**Ankyrin repeat and LEM domain-containing protein 1 (ANKLE1) in Homo sapiens [Q8NAG6]**

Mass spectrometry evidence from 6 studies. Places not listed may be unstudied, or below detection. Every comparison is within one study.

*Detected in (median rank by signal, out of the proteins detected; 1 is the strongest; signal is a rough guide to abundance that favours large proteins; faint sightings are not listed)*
- KBM-7 cells [#4900 of 7500 (1 study)]

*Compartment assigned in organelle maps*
- cytosol [NCI-H1975 cells]

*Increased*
- human bone marrow reticulocytes vs human circulating reticulocytes isolated from peripheral blood; bone marrow (immature) reticulocytes vs circulating reticulocytes: 3x (n=4)
- FACS-sorted erythroid cells from in vitro differentiation of human CD34+ hematopoietic stem and progenitor cells; polychromatophilic stage vs late basophilic stage: 2.7x (n=4)

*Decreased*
- extracellular vesicles secreted by human MOLM-14 acute myeloid leukemia cells; 100 nM crenolanib vs DMSO control: 2.5x (n=3)
- extracellular vesicles secreted by human MOLM-14 acute myeloid leukemia cells; 10 nM crenolanib plus 50 nM HPI-1 vs DMSO control: 2x (n=3)
- human SEM B-cell acute lymphoblastic leukemia cells carrying an auxin-inducible degron on CTCF; CTCF degradation by IAA (24 h) vs untreated: 1.3x (n=3)
- human SEM B-cell acute lymphoblastic leukemia cells carrying an auxin-inducible degron on CTCF; CTCF degradation by IAA (48 h) vs untreated: 1.7x (n=3)